## Neuromodulators in 24-hour urine of salt-sensitive adults on a low-sodium Western diet (Homo sapiens)

These are 24-hour urine collections from the fourth week of the low-sodium period of the DASH-Sodium feeding trial, in which participants ate a provided Western-style control diet. The participants were normotensive but salt-sensitive: their systolic or diastolic pressure rose by more than 10 mmHg when dietary sodium went from low to high. Renal dopamine, made in the proximal tubule, promotes sodium excretion, which is one reason neuromodulators in urine are of interest in salt-sensitive hypertension.

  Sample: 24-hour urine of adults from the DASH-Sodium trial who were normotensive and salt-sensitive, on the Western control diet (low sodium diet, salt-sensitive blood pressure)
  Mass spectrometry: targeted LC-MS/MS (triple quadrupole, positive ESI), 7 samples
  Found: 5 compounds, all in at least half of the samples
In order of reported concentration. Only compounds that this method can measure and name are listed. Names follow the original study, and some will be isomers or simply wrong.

  Acetylcholine
  Adenosine
  Dopamine
  Serotonin
  Norepinephrine

Acetylcholine and adenosine dominate. Dopamine, serotonin and norepinephrine lie far lower, with dopamine highest of the three.